## CDP-ethanolamine

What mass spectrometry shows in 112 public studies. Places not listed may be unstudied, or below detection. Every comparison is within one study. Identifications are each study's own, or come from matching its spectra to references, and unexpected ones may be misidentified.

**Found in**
  infected red blood cells (Plasmodium falciparum with Homo sapiens) [12 studies]
  liver (Mus musculus) [11 studies]
  heart (Mus musculus) [6 studies]
  lung (Mus musculus) [3 studies]
  kidney (Mus musculus) [3 studies]
  gastrocnemius muscle (Mus musculus) [3 studies]
  skeletal muscle (Bos taurus) [2 studies]
  larva (Danio rerio) [2 studies]
  liver (Homo sapiens) [2 studies]
  A549 cells (Homo sapiens) [2 studies]
  brain (Mus musculus) [2 studies]
  CD8+ T cells (Mus musculus) [2 studies]
  frontal cortex (Mus musculus) [2 studies]
  right ventricle (Rattus norvegicus) [2 studies]
  cultured cells (Saccharomyces cerevisiae) [2 studies]
  L1 larva (Caenorhabditis elegans) [1 study]
  MDCK cells (Canis lupus familiaris) [1 study]
  brain (Danio rerio) [1 study]
  eye (Danio rerio) [1 study]
  fin (Danio rerio) [1 study]
  heart (Danio rerio) [1 study]
  intestine (Danio rerio) [1 study]
  liver (Danio rerio) [1 study]
  muscle (Danio rerio) [1 study]
  blood serum (Danio rerio) [1 study]
  colon (Homo sapiens) [1 study]
  blood plasma (Homo sapiens) [1 study]
  fibroblasts (Homo sapiens) [1 study]
  blood platelets (Homo sapiens) [1 study]
  red blood cells (Homo sapiens) [1 study]
  HK-2 cells (Homo sapiens) [1 study]
  786-O cells (Homo sapiens) [1 study]
  786-M1A cells (Homo sapiens) [1 study]
  786-M2A cells (Homo sapiens) [1 study]
  HOG cells (Homo sapiens) [1 study]
  neutrophils (Homo sapiens) [1 study]
  fallopian tube epithelial cells (Homo sapiens) [1 study]
  ovarian cancer cells (Homo sapiens) [1 study]
  UOK262 cells (Homo sapiens) [1 study]
  left ventricle (Homo sapiens) [1 study]
  prostate tumor xenograft (Homo sapiens with Mus musculus) [1 study]
  primary tumor (Homo sapiens) [1 study]
  metastatic tumor (Homo sapiens) [1 study]
  U2OS cells (Homo sapiens) [1 study]
  pulmonary artery smooth muscle cells (Homo sapiens) [1 study]
  lymphoblastoid cells (Homo sapiens) [1 study]
  HT-1080 cells (Homo sapiens) [1 study]
  HEK293 cells (Homo sapiens) [1 study]
  T cells (Homo sapiens) [1 study]
  MIA PaCa-2 cells (Homo sapiens) [1 study]
  CAR-T cells (Homo sapiens) [1 study]
  SEM cells (Homo sapiens) [1 study]
  IMR-90 cells (Homo sapiens) [1 study]
  clear cell renal cell carcinoma (Homo sapiens) [1 study]
  kidney (Homo sapiens) [1 study]
  cerebellum (Homo sapiens) [1 study]
  lymphoblastoid cell lines (Homo sapiens) [1 study]
  neural progenitor cells (Homo sapiens) [1 study]
  iPSC-derived forebrain neurons (Homo sapiens) [1 study]
  iPSC-derived forebrain excitatory neurons (Homo sapiens) [1 study]
  143B cells (Homo sapiens) [1 study]
  143B cells (Homo sapiens with Saccharomyces cerevisiae) [1 study]
  glioma stem cells (Homo sapiens) [1 study]
  blood plasma (Macaca mulatta) [1 study]
  brown adipocytes (Mus musculus) [1 study]
  bone marrow (Mus musculus) [1 study]
  hindbrain (Mus musculus) [1 study]
  skeletal muscle (Mus musculus) [1 study]
  soft tissue sarcoma (Mus musculus) [1 study]
  podocytes (Mus musculus) [1 study]
  stress erythroid progenitors (Mus musculus) [1 study]
  spleen (Mus musculus) [1 study]
  skeletal muscle (tibialis anterior) (Mus musculus) [1 study]
  skeletal muscle (upper arm) (Mus musculus) [1 study]
  hematopoietic stem and progenitor cells (Mus musculus) [1 study]
  intestinal epithelial cells (Mus musculus) [1 study]
  mesenchymal stem cells (Mus musculus) [1 study]
  spleen B cells (Mus musculus) [1 study]
  hypothalamus neurons (Mus musculus) [1 study]
  bone marrow-derived macrophages (Mus musculus) [1 study]
  embryonic fibroblasts (Mus musculus) [1 study]
  cultured kidney cells (Mus musculus) [1 study]
  fetal brain (Mus musculus) [1 study]
  fetal heart (Mus musculus) [1 study]
  fetal liver (Mus musculus) [1 study]
  placenta (Mus musculus) [1 study]
  small intestine (Mus musculus) [1 study]
  embryonic liver (Mus musculus) [1 study]
  colon mucosa (Mus musculus) [1 study]
  amygdala (Mus musculus) [1 study]
  hippocampus (Mus musculus) [1 study]
  extensor digitorum longus muscle (Mus musculus) [1 study]
  soleus muscle (Mus musculus) [1 study]
  lung tumor-derived cell lines (Mus musculus) [1 study]
  astrocytes (Mus musculus) [1 study]
  small cell lung cancer cells (Mus musculus) [1 study]
  blood serum (Mus musculus) [1 study]
  infected red blood cells (Plasmodium falciparum) [1 study]
  hippocampus (Rattus norvegicus) [1 study]
  right atrium (Rattus norvegicus) [1 study]
  INS-1 832/13 cells (Rattus norvegicus) [1 study]
  adult female worms (Schistosoma mansoni) [1 study]
  cultured cells (Trypanosoma brucei brucei) [1 study]
  cecal microbiota (microbial community) [1 study]

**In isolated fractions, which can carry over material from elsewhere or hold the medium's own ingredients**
  heart interstitial fluid, interstitial fluid (Mus musculus) [1 study]
  kidney interstitial fluid, interstitial fluid (Mus musculus) [1 study]
  liver interstitial fluid, interstitial fluid (Mus musculus) [1 study]
  lung interstitial fluid, interstitial fluid (Mus musculus) [1 study]
  mesenchymal stem cells, cytosol (Mus musculus) [1 study]
  mesenchymal stem cells, mitochondria (Mus musculus) [1 study]

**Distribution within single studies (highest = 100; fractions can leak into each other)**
  Mus musculus: liver interstitial fluid interstitial fluid 100, heart interstitial fluid interstitial fluid 53, kidney interstitial fluid interstitial fluid 8, lung interstitial fluid interstitial fluid 7
  Homo sapiens: HK-2 cells 100, 786-M2A cells 35, 786-M1A cells 15, 786-O cells 7

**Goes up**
  antimycin and myxothiazol (24 h) vs ethanol vehicle, in ScURA-expressing cells, in human 143B osteosarcoma cells: 1.5× (n=3)
  15 h methionine removal vs 0 h (methionine-supplemented), in met6 knockout Saccharomyces cerevisiae CEN.PK cells: 3.1× (n=3)
  Ift88 knockout vs Ift88 rescue, in mouse Ift88-null kidney cells: 2.4× (n=6)
  Pten knockout vs wild type, in mouse embryonic fibroblasts: 2.5× (n=3)
  48 h fasting vs control, in gastrocnemius muscle of 4-month-old male C57BL/6J mice: 1.7× (n=4)
  11-day hindlimb immobilization vs control, in FoxO1,3,4 triple-knockout mice, in gastrocnemius muscle of 4-month-old male muscle-specific FoxO1,3,4 triple-knockout mice: 1.5× (n=4)
  ML162 (10 µM, 2 h) vs DMSO, in human HT1080 cells: 2.2× (n=3)
  8TTE vs DMSO control, in MACS-purified Plasmodium falciparum 3D7 infected human red blood cells at about 24 h post-invasion: 1.6× (n=9)
  artemisinin vs DMSO control, in MACS-purified Plasmodium falciparum 3D7 infected human red blood cells at about 24 h post-invasion: 1.7× (n=9)
  high-fat diet vs chow diet, in liver of adult male C57BL/6 mice: 1.6× (n=4)
  25 min ischemia with 30 min reperfusion vs non-ischemic control, in right atrial tissue of ex vivo Langendorff-perfused rat hearts: 4.2× (n=3)
  monocrotaline with vehicle vs control, in right ventricular free wall of adult male rats: 1.7× (n=10)
  AP20187 8 h vs vehicle, wild-type ATF4, in human U2OS osteosarcoma cells with AP20187-dimerizable PERK: 1.7× (n=3)
  AP20187 24 h vs vehicle, wild-type ATF4, in human U2OS osteosarcoma cells with AP20187-dimerizable PERK: 2.2× (n=3)
  AP20187 24 h vs vehicle, ATF4 knockout, in human U2OS osteosarcoma cells with AP20187-dimerizable PERK: 2.1× (n=3)
  AP20187 4 h vs vehicle, wild-type ATF4, in human U2OS osteosarcoma cells with AP20187-dimerizable PERK: 1.6× (n=3)
  AP20187 8 h vs vehicle, ATF4 knockout, in human U2OS osteosarcoma cells with AP20187-dimerizable PERK: 1.9× (n=3)

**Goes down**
  786-M1A ccRCC cells vs HK2 renal epithelial cells, in human 786-M1A clear cell renal carcinoma metastatic cells cultured in Plasmax with 2.5% FBS vs human HK2 renal proximal tubule epithelial cells cultured in Plasmax with 2.5% FBS: 4.4× (n=12)
  786-M2A ccRCC cells vs HK2 renal epithelial cells, in human 786-M2A clear cell renal carcinoma metastatic cells cultured in Plasmax with 2.5% FBS vs human HK2 renal proximal tubule epithelial cells cultured in Plasmax with 2.5% FBS: 2.1× (n=12)
  786-O ccRCC cells vs HK2 renal epithelial cells, in human 786-O clear cell renal carcinoma cells cultured in Plasmax with 2.5% FBS vs human HK2 renal proximal tubule epithelial cells cultured in Plasmax with 2.5% FBS: 11× (n=12)
  ascorbate vs no ascorbate (24 h), in unpaired adult female Schistosoma mansoni worms cultured in vitro: 1.6× (n=5)
  LPS priming and ATP stimulation vs untreated, in bone marrow-derived macrophages from mice, cultured with L929-conditioned medium: 1.9× (n=4)
  CHCHD10 S55L mutant vs wild type at 125 days, in heart tissue of mice: 3.5× (n=6)
  CHCHD10 S55L mutant vs wild type at 225 days, in heart tissue of mice: 5.1× (n=5)
  hypoxia vs normoxia, in cytosolic fraction of mouse bone marrow mesenchymal stem cells, cultured: quantified only in normoxia (n=4)
  pasture-finished vs grain-finished, in cooked pectoralis profundus muscle of Black Angus cattle: 1.7× (n=17)
  9 Gy irradiation vs not irradiated, both saline-infused, in spleen of mice: 1.5× (n=4)
  10 Gy irradiation vs not irradiated, both saline-infused, in spleen of mice: 1.8× (n=4)
  11 Gy irradiation vs not irradiated, both saline-infused, in spleen of mice: 1.9× (n=4)
  11 Gy irradiation vs not irradiated, both iron-infused, in spleen of mice: 1.7× (n=5)

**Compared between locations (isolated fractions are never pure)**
  kidney vs heart interstitial fluid, in Mus musculus interstitial fluid: 7.1× lower (n=8)
  lung vs heart interstitial fluid, in Mus musculus interstitial fluid: 5.4× lower (n=8)
  olfactory bulb vs cerebral cortex, in brain regions of 92-week-old wild-type C57BL/6N mice: 1.6× lower (n=15)